**Caenorhabditis elegans Similar to Transporter Of divalent Cations (toc-1) [Q45EL5]**

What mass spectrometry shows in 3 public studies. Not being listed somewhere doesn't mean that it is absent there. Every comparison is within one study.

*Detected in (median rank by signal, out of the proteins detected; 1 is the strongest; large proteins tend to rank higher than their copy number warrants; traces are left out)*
young adult — #3300 of 4900 (1 study)

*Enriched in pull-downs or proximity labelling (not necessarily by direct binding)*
SUTU-7::TurboID pull-down vs rab-3 promoter TurboID control pull-down — streptavidin pull-downs from whole-worm lysates of Caenorhabditis elegans — quantified only in SUTU-7 TurboID (n=3)
SUTU-7::TurboID pull-down vs SEC-61.B TurboID control — streptavidin pull-downs of biotinylated proteins from whole L4/young adult Caenorhabditis elegans MP3 strain — 3.3x (n=3)
SUTU-7::TurboID pull-down in maco-1 mutant vs SEC-61.B TurboID control — streptavidin pull-downs of biotinylated proteins from whole L4/young adult Caenorhabditis elegans MP3 strain — 2.3x (n=3)